Polar metabolites in untreated Gastrolobium bilobum leaves by HILIC LC-MS

Gastrolobium bilobum is a Western Australian legume that naturally accumulates fluoroacetate. In animals this toxin is converted to fluorocitrate, which blocks aconitase in the citric acid cycle. These leaves came from plants grown without added sodium fluoride or labelled precursors. Their aqueous extracts were analysed by hydrophilic-interaction chromatography with negative-mode mass spectrometry as part of a search for how the plant makes fluoroacetate.

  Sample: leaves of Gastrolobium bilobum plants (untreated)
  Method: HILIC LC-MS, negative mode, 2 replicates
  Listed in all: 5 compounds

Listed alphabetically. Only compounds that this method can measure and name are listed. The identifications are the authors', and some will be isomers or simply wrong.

  Citric acid
  Fluoroacetic acid
  Malic acid
  Pyruvic acid
  Serine

Fluoroacetic acid was detected in leaves of plants that received no fluoride, consistent with this species making it naturally. The other compounds are small central metabolites: the citric acid cycle acids citrate and malate, pyruvate, and the amino acid serine, which are plausible starting points for building a two-carbon fluorinated acid. The list is a short panel and is not ranked by amount.